Sus scrofa MUC13, SEA domain-containing protein

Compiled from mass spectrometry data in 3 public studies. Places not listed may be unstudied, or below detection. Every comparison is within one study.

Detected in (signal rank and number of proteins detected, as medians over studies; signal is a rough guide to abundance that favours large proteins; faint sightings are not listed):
- feces (microbial community with Sus scrofa domesticus) [no. 11 of 160 (1 study)]
- stomach fundus [no. 540 of 2400 (1 study)]
- ileum [no. 1100 of 3300 (1 study)]
- proximal colon [no. 2100 of 3500 (1 study)]
- pancreatic ductal organoids [no. 3600 of 8300 (1 study)]